Serine/threonine-protein phosphatase 5 (PAPP5), Arabidopsis thaliana [Q84XU2]

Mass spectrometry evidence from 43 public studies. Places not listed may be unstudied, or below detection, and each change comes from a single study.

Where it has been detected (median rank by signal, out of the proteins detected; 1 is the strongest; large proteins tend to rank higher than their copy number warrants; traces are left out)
cultured cells — #410 of 3500 (3 studies, 340 to 1400)
cell suspension culture — #870 of 4800 (1 study)
leaf epidermis (Arabidopsis thaliana with Fusarium graminearum) — #1300 of 3600 (1 study)
whole plant — #1600 of 4600 (3 studies, 1000 to 2100)
mature pollen — #1500 of 3700 (1 study)
leaf epidermis — #1500 of 3700 (1 study)
root — #1900 of 5700 (6 studies, 1300 to 3300)
seed — #2200 of 7800 (1 study)
seedling — #1800 of 4500 (16 studies, middle half 1400 to 1800)
seedling (Arabidopsis thaliana with Actinacidiphila cocklensis) — #1500 of 2400 (1 study)
leaf — #1800 of 3100 (7 studies, 1100 to 2000)
seedling (Arabidopsis thaliana with Actinacidiphila bryophytorum) — #1500 of 2400 (1 study)
shoot — #2300 of 4400 (5 studies, 1400 to 3400)
rosette — #2100 of 3800 (3 studies, 1700 to 2300)

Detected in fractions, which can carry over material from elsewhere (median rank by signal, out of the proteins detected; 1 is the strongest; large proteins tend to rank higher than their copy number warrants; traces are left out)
cell suspension culture, soluble fraction — #690 of 6000 (1 study)
hypocotyl, cytosol — #750 of 2900 (1 study)

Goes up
48 h white light vs 0 h (etiolated) [whole seedlings of Arabidopsis thaliana Col-0 grown 3 days in the dark]: 1.8× (n=3)